== Chaetomium thermophilum CTHT_0028730, Uncharacterized protein ==

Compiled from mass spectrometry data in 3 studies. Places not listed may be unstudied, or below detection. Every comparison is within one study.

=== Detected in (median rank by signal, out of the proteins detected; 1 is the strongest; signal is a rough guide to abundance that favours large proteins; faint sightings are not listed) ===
- cultured cells	no. 990 of 5000 (1 study)
- mycelium	no. 1500 of 3700 (1 study)

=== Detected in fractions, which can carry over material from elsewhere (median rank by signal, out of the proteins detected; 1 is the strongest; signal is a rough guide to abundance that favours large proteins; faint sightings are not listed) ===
- cultured cells, high-molecular-weight SEC fractions	no. 350 of 3000 (1 study)